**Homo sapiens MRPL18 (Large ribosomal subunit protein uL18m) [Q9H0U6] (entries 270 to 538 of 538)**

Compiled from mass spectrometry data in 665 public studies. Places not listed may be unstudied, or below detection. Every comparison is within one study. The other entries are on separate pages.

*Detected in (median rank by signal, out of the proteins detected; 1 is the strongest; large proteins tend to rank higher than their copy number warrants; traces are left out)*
HEL cells; rank 3000 of 5500 (1 study)
KG-1 cells; rank 3100 of 6000 (1 study)
A549 cells (Homo sapiens with Influenza B virus); rank 2900 of 5300 (1 study)
anterior lens capsule; rank 3000 of 5500 (1 study)
HUVEC; rank 3300 of 6500 (5 studies, 1600 to 4200)
tumor pericytes; rank 3000 of 5600 (1 study)
HMC3 cells; rank 3700 of 8100 (2 studies, 1800 to 5500)
epidermis of skin equivalent; rank 2500 of 3700 (1 study)
hepatocytes; rank 2900 of 5200 (2 studies, 2800 to 3100)
occipital artery; rank 2600 of 4200 (1 study)
cancer cell lines; rank 3500 of 7300 (1 study)
cholangiocytes; rank 3600 of 7500 (1 study)
chronic lymphocytic leukemia cells; rank 2600 of 4000 (2 studies, 2600 to 2700)
neuroblastoma cells; rank 2600 of 3800 (1 study)
oral squamous cell carcinoma; rank 2800 of 4600 (1 study)
WaGa cells (Homo sapiens with Merkel cell polyomavirus); rank 2700 of 4200 (1 study)
liver; rank 3000 of 5100 (7 studies, 2200 to 4500)
primary hepatocytes; rank 3100 of 5400 (2 studies, 2600 to 3500)
umbilical vein endothelial cells; rank 3200 of 5900 (3 studies, 1600 to 3500)
Ewing sarcoma cells; rank 3600 of 7300 (1 study)
DLD-1 cells; rank 4000 of 8900 (3 studies, 2800 to 4100)
JeKo-1 cells; rank 3100 of 5500 (1 study)
medulloblastoma; rank 3700 of 7700 (2 studies, 2700 to 4700)
enteroids; rank 3400 of 6300 (1 study)
liver spheroids; rank 3300 of 5900 (1 study)
HUVEC-CS cells; rank 3300 of 5900 (1 study)
astrocytes (Homo sapiens with Severe acute respiratory syndrome coronavirus 2); rank 3200 of 5600 (1 study)
jejunal mucosa; rank 3400 of 6400 (1 study)
GSC456 glioblastoma stem cells; rank 3600 of 7000 (1 study)
telencephalic organoids; rank 3300 of 5900 (1 study)
iPSC-derived cardioids; rank 2900 of 4600 (1 study)
temporal artery; rank 2800 of 4200 (1 study)
kidney tubulointerstitium; rank 3600 of 6800 (1 study)
HCT-15 cells; rank 3300 of 5900 (2 studies, 2700 to 4000)
DKFZ-BT40 cells; rank 3300 of 5600 (1 study)
SEM cells; rank 3900 of 8100 (1 study)
NB4 cells; rank 3400 of 6000 (1 study)
brain; rank 3300 of 5500 (2 studies, 2300 to 4200)
breast; rank 3800 of 7300 (1 study)
SKM-1 cells; rank 3400 of 6000 (1 study)
HaCaT cells (Homo sapiens with Human alphaherpesvirus 1); rank 3400 of 5800 (1 study)
MOLT-4 cells; rank 3200 of 5000 (1 study)
MM6 cells; rank 3400 of 5900 (1 study)
ML-2 cells; rank 3400 of 5800 (1 study)
Caco-2 cells (Homo sapiens with Severe acute respiratory syndrome coronavirus 2); rank 3100 of 4900 (3 studies, 3100 to 4200)
HEL92.1.7 cells; rank 3400 of 5800 (1 study)
valve interstitial cells; rank 3900 of 7600 (1 study)
Mono-Mac-6 cells; rank 3500 of 6000 (1 study)
hepatic stellate cells; rank 3600 of 6400 (1 study)
OCI-AML5 cells; rank 3500 of 5900 (1 study)
PNT1A cells; rank 3300 of 5300 (1 study)
granulosa cells; rank 3400 of 5700 (1 study)
OCI-AML2 cells; rank 3300 of 5200 (2 studies, 2900 to 3800)
HPNE cells; rank 3200 of 4900 (1 study)
OV81.2 cells; rank 3900 of 7200 (1 study)
Huh7 cells (Homo sapiens with SARS coronavirus); rank 3700 of 6500 (1 study)
EOL-1 cells; rank 3500 of 5900 (1 study)
KMS-34 cells; rank 3200 of 4700 (1 study)
interventricular septum; rank 3400 of 5400 (1 study)
RCC4 cells; rank 3700 of 6300 (1 study)
HPAF-II cells; rank 3300 of 4900 (1 study)
adrenal gland; rank 3900 of 6900 (2 studies, 3300 to 4500)
SET-2 cells; rank 3600 of 5900 (1 study)
BJ-5ta cells; rank 3700 of 6400 (1 study)
dermal lymphatic endothelial cells; rank 3200 of 4600 (1 study)
H4 cells; rank 3300 of 5100 (1 study)
dermal microvascular endothelial cells; rank 3800 of 6700 (2 studies, 3200 to 4500)
melanoma; rank 4000 of 7300 (3 studies, 2300 to 4200)
vertebra; rank 3600 of 5700 (1 study)
BT-549 cells; rank 4100 of 7500 (1 study)
A549 cells (Homo sapiens with Severe acute respiratory syndrome coronavirus 2); rank 3700 of 6000 (2 studies, 2500 to 4900)
iPSC-derived endothelial cells; rank 3900 of 6700 (1 study)
AMO-1 cells; rank 3400 of 5300 (1 study)
U-87 MG cells; rank 4200 of 7900 (2 studies, 4000 to 4400)
Capan-2 cells; rank 3300 of 4900 (1 study)
MDA-MB-468 cells; rank 3900 of 6700 (3 studies, 3800 to 3900)
Caco-2 cells; rank 3700 of 5900 (2 studies, 3000 to 4300)
RS4;11 cells; rank 3600 of 5800 (1 study)
perirhinal cortex; rank 3400 of 4900 (1 study)
KG-1a cells; rank 3700 of 6000 (1 study)
pancreatic cancer cells; rank 3800 of 6300 (3 studies, 1600 to 4100)
RKO cells; rank 4100 of 7300 (3 studies, 4000 to 4900)
LM2 cells; rank 4100 of 7400 (1 study)
iPSC-derived astrocytes; rank 4000 of 6900 (3 studies, 1700 to 4300)
GP2d cells; rank 3800 of 6200 (1 study)
UM-UC-3 cells; rank 3500 of 5200 (1 study)
LM3 cells; rank 3500 of 5300 (1 study)
kidney cortex; rank 3800 of 6200 (1 study)
PL-21 cells; rank 3700 of 5700 (1 study)
lung; rank 4800 of 9800 (2 studies, 3900 to 5700)
stem cell-derived cerebral organoids; rank 3600 of 5600 (1 study)
MEL202 R625G-DEG cells; rank 4300 of 7900 (1 study)
U-937 cells; rank 3700 of 5800 (3 studies, 1200 to 4600)
ovarian clear cell carcinoma cells; rank 3800 of 6100 (1 study)
naive T cells; rank 3600 of 5400 (1 study)
head and neck squamous cell carcinoma tumor; rank 4700 of 9200 (1 study)
monocyte-derived macrophages; rank 3700 of 5800 (5 studies, 1300 to 3900)
skull; rank 3500 of 5100 (1 study)
GAMG cells; rank 4200 of 7400 (1 study)
LNCaP AI cells; rank 4000 of 6700 (1 study)
pelvis; rank 3600 of 5400 (1 study)
MRC-5 cells (Homo sapiens with Simian adenovirus Y25 with Severe acute respiratory syndrome coronavirus 2); rank 3800 of 5900 (1 study)
HCCLM3 cells; rank 3800 of 5800 (1 study)
luminal progenitor cells; rank 3800 of 5800 (1 study)
A673 cells; rank 3800 of 5900 (2 studies, 3700 to 4000)
brain organoids (Homo sapiens with Oropouche virus); rank 3600 of 5200 (1 study)
UT-7 cells; rank 3800 of 5900 (1 study)
craniopharyngioma; rank 3700 of 5300 (1 study)
Hs 578T cells; rank 3800 of 5800 (1 study)
TEX cells; rank 4200 of 6800 (1 study)
MRC-5 cells; rank 3900 of 5900 (1 study)
midbrain organoids; rank 4000 of 6300 (1 study)
peripheral blood leukemia cells; rank 3900 of 5800 (1 study)
giant cell tumor of bone cells; rank 4300 of 7000 (1 study)
EGI-1 cells; rank 3900 of 5800 (1 study)
iPSC-derived astrocytes (Homo sapiens with JC polyomavirus); rank 4500 of 7600 (1 study)
prefrontal cortex; rank 4700 of 8500 (1 study)
ovarian tumor; rank 4400 of 7300 (3 studies, 4200 to 4400)
DAOY cells; rank 4300 of 7000 (1 study)
bone marrow mesenchymal stem cells; rank 4300 of 7100 (1 study)
iPSC-derived macrophages; rank 4900 of 9100 (1 study)
low-grade serous ovarian carcinoma cell lines; rank 3800 of 5500 (1 study)
Hep3B2.1-7 cells; rank 4200 of 6600 (1 study)
osteosarcoma cells; rank 4400 of 7100 (1 study)
A549-hACE2 cells (Homo sapiens with Severe acute respiratory syndrome coronavirus 2); rank 4300 of 6700 (1 study)
fibroblasts (Homo sapiens with Human betaherpesvirus 5); rank 4400 of 6900 (1 study)
A549-hACE2 cells; rank 4300 of 6700 (1 study)
A-498 cells; rank 4600 of 7400 (1 study)
proximal tubular epithelial cells; rank 4200 of 6400 (1 study)
ARPE-19 cells; rank 4300 of 6600 (2 studies, 3100 to 5500)
Huh7 cells (Homo sapiens with MERS coronavirus); rank 4400 of 6900 (1 study)
iPSC-derived midbrain progenitor cells; rank 4400 of 6700 (1 study)
cortical organoids; rank 4200 of 6100 (1 study)
thoracic aorta; rank 4500 of 6800 (1 study)
HFFF-TERT fibroblasts (Homo sapiens with Vaccinia virus); rank 4600 of 7200 (1 study)
1BR3-hTERT cells; rank 4700 of 7400 (1 study)
placenta barrier model; rank 4700 of 7000 (1 study)
HFFF-TERT fibroblasts; rank 4700 of 7000 (1 study)
cultured breast cell line; rank 4700 of 6900 (1 study)
hippocampal graft (Homo sapiens with Mus musculus); rank 5000 of 7600 (1 study)
osteoblasts; rank 4800 of 7100 (1 study)
embryoid bodies; rank 4900 of 7200 (1 study)
pancreatic tumor; rank 5200 of 8200 (2 studies, 4200 to 6200)
OCI-Ly1 cells; rank 5100 of 7900 (1 study)
Huh7 cells (Homo sapiens with Severe acute respiratory syndrome coronavirus 2); rank 5100 of 7600 (1 study)
glioblastoma cells; rank 5500 of 8700 (2 studies, 4700 to 6300)
SNU-C5 cells (Homo sapiens with Escherichia coli); rank 5800 of 9100 (1 study)
SNU-C5 cells; rank 5400 of 8000 (1 study)
293T cells (Homo sapiens with Severe acute respiratory syndrome coronavirus 2); rank 5300 of 7600 (1 study)
foreskin fibroblasts; rank 5800 of 8800 (1 study)
BT-20 cells; rank 5600 of 8100 (1 study)
D283 Med cells; rank 6200 of 9600 (1 study)
COR-L24 cells; rank 5900 of 8500 (1 study)

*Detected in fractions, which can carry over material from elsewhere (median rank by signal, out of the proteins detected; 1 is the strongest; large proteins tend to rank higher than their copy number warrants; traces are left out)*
HEK293T cells, mitoribosomes; rank 100 of 580 (1 study)
mammary epithelial cells, ribosomes; rank 130 of 880 (1 study)
MDA-MB-231 cells, membranes; rank 330 of 4300 (1 study)
K562 cells, mitochondria soluble fraction; rank 240 of 2200 (1 study)
umbilical vein endothelial cells, mitochondria; rank 310 of 2900 (1 study)
SH-SY5Y cells, mitochondria; rank 350 of 3000 (1 study)
U2OS cells, mitochondria-enriched membranes; rank 450 of 3900 (1 study)
K562 cells, mitochondria; rank 420 of 3100 (1 study)
HEK293T cells, mitochondria; rank 440 of 2800 (3 studies, 210 to 730)
induced pluripotent stem cells, mitochondria-enriched membranes; rank 510 of 3300 (1 study)
HEK293 cells, mitochondria; rank 740 of 5600 (4 studies, 170 to 1000)
NCI-H358 tumoroids, extracellular matrix extract; rank 570 of 2500 (1 study)
U2OS cells, mitochondria; rank 580 of 2100 (1 study)
HCT116 cells, mitochondria; rank 660 of 2700 (1 study)
K562 cells, mitochondria insoluble fraction; rank 660 of 2700 (1 study)
umbilical vein endothelial cells, mitochondria (Homo sapiens with Acinetobacter baumannii); rank 660 of 2600 (1 study)
lung adenocarcinoma cell lines, membranes; rank 650 of 2200 (1 study)
fibroblasts, mitochondria-enriched membranes; rank 790 of 3100 (1 study)
HAP1 cells, mitochondria; rank 810 of 2700 (1 study)
BLaER1 cells, chromatin; rank 1300 of 4800 (1 study)
HCT116 cells, nucleus; rank 1400 of 4700 (1 study)
IMR-90 cells, insoluble fraction; rank 2000 of 7300 (1 study)

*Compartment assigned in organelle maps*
mitochondrion; U2OS cells, Flp-In 293 cells, MRC-5 cells, fibroblasts, HFFF2 cells, liver, HEK293 cells, SGBS adipocytes, THP-1 cells, iNeurons, A549 cells

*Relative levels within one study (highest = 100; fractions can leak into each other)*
HL-60 cells 100, SD-1 cells 72, MV4-11 cells 60, SIG-M5 cells 57, down to Kasumi-1 cells 16
SU.86.86 cells 100, KYSE-270 cells 82, TT cells 58, COR-L24 cells 13
CAL-33 cells 100, HEK293T cells 84, SK-N-AS cells 66, Jurkat cells 44
HepG2 cells 100, HuH-1 cells 68, HLE cells 68, HuH-6 cells 62, down to PLC/PRF/5 cells 49
HepG2 cells 100, HuH-1 cells 69, HLE cells 68, Huh-6 cells 62, down to PH5CM-LTb1 cells 47

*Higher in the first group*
22Rv1 prostate cancer cells vs benign RWPE-1 cells, both in MEM [human 22Rv1 prostate cancer cells vs human RWPE-1 benign prostate epithelial cells]: 1.7x (n=3)
EBV infection (4 days) vs uninfected [primary B cells isolated from human peripheral blood and cultured]: 1.4x (n=3)
adipogenic differentiation (14 days) vs undifferentiated [human bone marrow-derived mesenchymal stromal cells expanded in culture]: 2x (n=5)
cortical organoids (IDMA medium) vs undifferentiated iPSCs [10-week cortical organoids differentiated from human induced pluripotent stem cells vs human induced pluripotent stem cells (UCLiOO017-A-1 line)]: 1.7x (n=3)
cortical organoids (BrainPhys medium) vs undifferentiated iPSCs [10-week cortical organoids differentiated from human induced pluripotent stem cells vs human induced pluripotent stem cells (UCLiOO017-A-1 line)]: 3.6x (n=3)
rosiglitazone vs solvent control [adipocytes differentiated in culture from stromal vascular fraction cells of human subcutaneous adipose tissue]: 2.9x (n=7)
TGFB1 (10 ng/mL, 48 h) vs untreated [human HCCLM3 hepatocellular carcinoma cells]: 1.7x (n=3)
BRG1 knockout after 8 months vs early time point [human HCT116 colorectal cancer cells]: 1.5x (n=2)
PNPLA3-I148M vs wild-type PNPLA3 [human Hep3B hepatoma cells with endogenous PNPLA3 (HiBiT-tagged)]: 1.3x (n=8)
narciclasine (24 h) vs DMSO [human HMC3 microglial cells]: 1.7x (n=3)
Torin2 (24 h) vs DMSO [human HMC3 microglial cells]: 1.6x (n=3)
MERS-CoV infection (24 h) vs mock [human Huh7 hepatoma cells]: 1.4x (n=3)
ATG12 knockout vs wild type [day-12 induced neurons derived from human H9 embryonic stem cells]: 2.1x (n=3)
iPSC 201B7 vs parental dermal fibroblasts [human induced pluripotent stem cells 201B7 vs human dermal fibroblasts HDF1388 in culture]: 1.8x (n=3)
day 60 vs day 5 of maturation, wild type [human iPSC-derived cardiomyocytes]: 3.5x (n=3)
day 5 vs day 0 of doxycycline-induced NGN3 differentiation [human NGN3-inducible iPSC-derived neurons (NGN3m line) differentiated in culture]: 1.6x (n=3)
day 17 of differentiation vs day 0 iPSCs [human Ff-I01 iPSCs differentiated into hepatocyte-like cells in 2D culture]: 2.1x (n=2)
imatinib-resistant ImR vs parental K562, both drug-free [human K562 chronic myeloid leukemia cells and their imatinib-resistant derivative ImR]: 1.4x (n=4)
differentiation day 3 (72 h) vs proliferating myoblasts (day -1) [immortalized human KM155C25 skeletal muscle satellite cells]: 1.3x (n=3)
hepatocellular carcinoma tumor vs adjacent non-tumor tissue [liver tissue from patients with hepatocellular carcinoma]: 2.1x (n=124)
hepatocellular carcinoma tumor vs adjacent non-tumorous liver [immune cell-depleted cell pellets (tumor, hepatocyte and stromal cells) from liver tissue of patients with hepatocellular carcinoma]: 1.6x (n=29)
LNCaP prostate cancer cells vs benign RWPE-1 cells, both in MEM [human LNCaP prostate cancer cells vs human RWPE-1 benign prostate epithelial cells]: 1.9x (n=3)
co-culture with neural progenitor cells vs spheroids alone [human MCF-7 breast cancer cells FACS-sorted from 3D spheroids]: 1.4x (n=4)
formalin-fixed paraffin-embedded vs fresh frozen preservation [WHO grade I meningioma tumour tissue from patients]: 2x (n=8)
E14 (1 µM, 18 h) vs DMSO [human MM.1S multiple myeloma cells]: 2.3x (n=4)
day 59 duct-like organoids vs day 13 pancreatic progenitors [pancreatic cells differentiated in vitro from human embryonic stem cell line HUES8]: 1.4x (n=3)
MPP8 knockout vs non-targeting control [human SK-N-BE2 neuroblastoma cells expressing Cas9]: 1.5x (n=3)

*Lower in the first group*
PeS-9 (4 µM, 48 h) vs DMSO vehicle [human 22Rv1 prostate cancer cells]: 1.7x (n=3)
LPS (24 h) vs untreated [differentiated polarized monolayers of human ARPE-19 cells]: 2.5x (n=3)
osteogenic induction for 14 days vs growth medium (day 0), mock control cells [human ASC/TERT1 adipose-derived mesenchymal stem cells carrying an empty vector]: 1.7x (n=3)
IMT1 (48 h) vs untreated [cultured human cancer cells]: 2.5x (n=5)
IMT1 (96 h) vs untreated [cultured human cancer cells]: 2.6x (n=5)
hESC-macrophage engraftment vs no macrophages, day 3 [engineered cardiac microtissues from human embryonic stem cell-derived cardiomyocytes and fibroblasts]: 2.2x (n=7)
day 43 vs day 0 of differentiation [human cerebral organoids derived from stem cells]: 1.5x (n=4)
day 70 vs day 0 of differentiation [human cerebral organoids derived from stem cells]: 1.9x (n=4)
day 120 vs day 0 of differentiation [human cerebral organoids derived from stem cells]: 2.1x (n=4)
embryoid body differentiation vs undifferentiated stem cells [embryoid bodies differentiated from human H9 embryonic stem cells vs human H9 embryonic stem cells]: 1.3x (n=3)
doxycycline-induced EWSR1-ERG knockdown vs untreated [human EW-3 Ewing sarcoma cells with doxycycline-inducible EWSR1-ERG shRNA]: 1.6x (n=3)
ATP5MG-tFT vs ILE-Deg-tFT expression [human HEK293 Flp-In T-REx cells]: 2.1x (n=4)
HA-tagged Orf9b expression vs mock, in TOM70 knockdown cells [human HEK293 cells grown on galactose medium]: 2x (n=4)
GTPBP8 knockout vs wild type [mitochondria isolated from human HEK293 cells]: 2.2x (n=3)
MFN2 knockout vs wild type [human HEK293 cells]: 1.7x (n=5)
COX6B1 knockout vs wild type [human HEK293 cells]: 2.6x (n=3)
ATP5F1B knockout vs wild type [human HEK293 cells]: 2.5x (n=3)
doxycycline-induced AFG3L2 E408Q vs uninduced (DMSO) [human HEK cells with inducible His-tagged AFG3L2]: 1.6x (n=5)
doxycycline-induced SPG7 E409Q vs uninduced (DMSO) [human HEK cells with inducible His-tagged SPG7]: 2.1x (n=5)
chronic heat stress 39 °C for 4 days vs 37 °C, Hsp90α knockout [human HEK293T cells]: 1.9x (n=3)
chronic heat stress 39 °C for 4 days vs 37 °C, Hsp90β knockout [human HEK293T cells]: 1.6x (n=3)
HNF4A DNA-binding domain deletion vs wild type, at day 16 [immature hepatocytes (day 16 of differentiation) derived from human embryonic stem cells]: 1.8x (n=4)
PSTK knockout vs wild type, both treated with BSO [human HT-1080 cells]: 1.9x (n=5)
25 µM mitragynine (24 h) vs DMSO vehicle [human HT-29 colorectal adenocarcinoma cells]: 1.8x (n=5)
50 µM mitragynine (24 h) vs DMSO vehicle [human HT-29 colorectal adenocarcinoma cells]: 1.5x (n=5)
day 1 vs day 0 of neuronal differentiation [H9 human embryonic stem cells differentiating into induced neurons by NGN2 induction]: 1.3x (n=2)
day 2 vs day 0 of neuronal differentiation [H9 human embryonic stem cells differentiating into induced neurons by NGN2 induction]: 1.3x (n=2)
day 6 vs day 0 of neuronal differentiation [H9 human embryonic stem cells differentiating into induced neurons by NGN2 induction]: 1.4x (n=2)
day 8 vs day 0 of neuronal differentiation [H9 human embryonic stem cells differentiating into induced neurons by NGN2 induction]: 1.4x (n=2); this study has 2 more such comparisons
Crohn's disease vs healthy control [intestinal biopsies (ileum or colon) from newly diagnosed, treatment-naive patients and healthy controls]: 1.6x (n=67)
100 nM CG-428 (2 h) vs DMSO [human KM-12 colorectal cancer cells]: 2.2x (n=3)
CL1-5 cell line vs CL1-0 cell line [membrane proteins from human lung adenocarcinoma cell lines]: 1.6x (n=3)
TR-57 (150 nM, 48 h) vs DMSO vehicle [human MDA-MB-231 triple-negative breast cancer cells]: 3.4x (n=11)
doxycycline-induced EWSR1-FLI1 knockdown vs untreated [human MHH-ES-1 Ewing sarcoma cells with doxycycline-inducible EWSR1-FLI1 shRNA]: 1.5x (n=3)
day 21 neural stem cells vs day 0 iPSCs [3D neural stem cell spheroids derived from human SBAD2 iPSCs by neural induction vs human SBAD2 induced pluripotent stem cells]: quantified only in hiPSC D0 (n=5)
HPV8 E7 expression vs empty vector [human N/TERT keratinocytes grown on fibronectin-coated dishes for 96 h]: quantified only in Empty vector (n=6)
palbociclib alone (enlarged) vs palbociclib plus Torin1 for 6 days [human RPE1 cells arrested in G1 with palbociclib]: 1.5x (n=3)
10 µM TBBPA vs DMSO (8 days) [in vitro differentiated human SGBS adipocytes]: 2.3x (n=4)
retinoic acid (7 days) vs vehicle [human SH-SY5Y neuroblastoma cells]: quantified only in vehicle 7 d (n=3)
DON vs untreated [human U1 promonocytic cells latently infected with HIV-1]: 1.4x (n=3)

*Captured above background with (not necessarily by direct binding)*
GFP-ELOF1 pull-down vs GFP alone, after UV [GFP pull-downs from chromatin-enriched fractions of human cells]: quantified only in ELOF1 UV (n=4)
mutant GFP-ELOF1 pull-down vs GFP alone, untreated [GFP pull-downs from chromatin-enriched fractions of human cells]: quantified only in ELOF1 mutant (n=4)
hnRNP U immunoprecipitation vs control IgG [immunoprecipitates from cytoplasmic extracts of human HCT116 cells]: quantified only in hnRNP U IP (n=4)
MTS-APEX2 labelling pull-down vs negative control [streptavidin pull-downs of biotin-labelled proteins from human HEK293 cells expressing mitochondrial matrix-targeted APEX2]: quantified only in MTS-APEX2 (n=3)
H1.2 pull-down vs empty beads [Strep-Tactin pull-downs from human HEK293T cell lysate]: 42x (n=3)
H1.2 pull-down vs beads only [Strep-tag pull-downs from human HEK293T cell lysate with recombinant H1.2 bait vs Strep-tag pull-downs from human HEK293T cell lysate with no bait protein]: 160x (n=3)
3xFLAG-SidL-H571A pull-down vs 3xFLAG-GFP pull-down [anti-FLAG pull-downs from human HEK293T cells transfected with 3xFLAG-tagged constructs]: quantified only in SidL-H571A bait (n=3)
Flag-YTHDC1 pull-down vs empty vector pull-down [anti-FLAG pull-downs from human HEK293T cells]: 8.3x (n=3)
CXXC1 pull-down vs IgG control [anti-IgG, anti-CXXC1 and anti-SETD1 immunoprecipitations from human multiple myeloma cells]: 4.5x (n=4)
FLAG-MRG15 wild type pull-down vs empty vector, 1 h after UV [anti-FLAG pull-downs from human U2OS cells overexpressing N-terminally FLAG-tagged constructs]: quantified only in WT UV (n=2)
TurboID-TAp53γ pull-down vs TurboID alone [streptavidin pull-downs from human U2OS Flp-In T-REx cells expressing TurboID fusions, induced with tetracycline for 24 h]: 2.3x (n=3)
TurboID-Δ133p53β pull-down vs TurboID alone [streptavidin pull-downs from human U2OS Flp-In T-REx cells expressing TurboID fusions, induced with tetracycline for 24 h]: 3.4x (n=3)
MXP probe pull-down vs DMSO beads [pull-downs from lysates of BRCA1-corrected human UWB1.289 ovarian cancer cells]: quantified only in Corrected MXP (n=2)
MXP probe pull-down vs negative-control probe MXP-NC [pull-downs from lysates of BRCA1-corrected human UWB1.289 ovarian cancer cells]: quantified only in Corrected MXP (n=2)

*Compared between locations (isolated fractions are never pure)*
membrane/organelle fraction vs cytosol, resting cells [Homo sapiens CD4+ T cells]: 3.5x higher (n=3)
HCT116 vs HCT15 cells, both with BSA vehicle [Homo sapiens]: 1.7x higher (n=6)
nuclear fraction vs cytoplasmic fraction [Homo sapiens HEK293F cells]: 2.2x higher (n=4)
HepG2 cells vs PH5CH hepatocytes [Homo sapiens]: 1.8x higher (n=3)
hiPS cells vs HEK293 cells, both carrying inducible KRAB-dCas9 [Homo sapiens]: 1.7x lower (n=3)
neurites vs somata, wild-type ZNF804A [Homo sapiens iPSC-derived cortical neurons]: 1.7x lower (n=5)
MoVes vs small EVs [extracellular vesicles from human MDA-MB-231 breast cancer cells]: quantified only in MoVes (n=3)